Glucose-6-phosphate 1-dehydrogenase (G6PD), Chlorocebus sabaeus

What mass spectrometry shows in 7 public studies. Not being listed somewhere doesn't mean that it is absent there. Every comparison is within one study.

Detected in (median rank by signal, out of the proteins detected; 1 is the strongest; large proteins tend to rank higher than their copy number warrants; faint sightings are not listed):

Vero E6 cells [rank 68 of 5100 (2 studies, 46 to 91)]
Vero E6 cells (Chlorocebus sabaeus with Severe acute respiratory syndrome coronavirus 2) [rank 110 of 2900 (6 studies, 76 to 200)]
COS-7 cells [rank 460 of 7900 (1 study)]